## col6a2 – Collagen, type VI, alpha 2, Danio rerio [E7FCV8]

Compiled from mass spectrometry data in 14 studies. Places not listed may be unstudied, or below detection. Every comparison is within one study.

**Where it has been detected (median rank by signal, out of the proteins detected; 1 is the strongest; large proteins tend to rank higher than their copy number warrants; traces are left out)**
gastrointestinal tract; rank 280 of 1700 (1 study)
larval trunk; rank 590 of 5700 (1 study)
larva; rank 610 of 3700 (2 studies, 310 to 910)
embryo; rank 700 of 4600 (2 studies, 450 to 940)
testis; rank 380 of 1100 (1 study)
atrium; rank 940 of 5300 (1 study)
heart ventricle; rank 300 of 440 (1 study)
ventricle; rank 1100 of 5000 (1 study)
eye; rank 680 of 1700 (2 studies, 100 to 1300)
heart; rank 700 of 1200 (1 study)
liver; rank 1900 of 3000 (2 studies, 140 to 3600)

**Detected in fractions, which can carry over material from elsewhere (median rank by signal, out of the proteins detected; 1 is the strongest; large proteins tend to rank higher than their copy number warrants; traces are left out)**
heart ventricle, decellularized extracellular matrix; rank 14 of 360 (1 study)
heart ventricle, half-decellularized extracellular matrix; rank 22 of 370 (1 study)

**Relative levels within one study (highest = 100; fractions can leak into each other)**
fractions of heart ventricle: decellularized extracellular matrix 100, half-decellularized extracellular matrix 43, whole 1

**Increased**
day 14 (stationary phase) vs day 8 (exponential phase) [zebrafish PAC2 embryonic cell line cultured cells]: 3.5x (n=4)
day 28 (late stationary phase) vs day 4 (early exponential phase) [zebrafish PAC2 embryonic cell line cultured cells]: 7.2x (n=3)
day 18 (early stationary phase) vs day 7 (mid-exponential phase) [zebrafish PAC2 embryonic cell line cultured cells]: 6.3x (n=3)

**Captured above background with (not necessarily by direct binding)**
fully decellularized vs native whole ventricles [ventricles of adult zebrafish hearts]: 68x (n=3)
half-decellularized vs native whole ventricles [ventricles of adult zebrafish hearts]: 32x (n=3)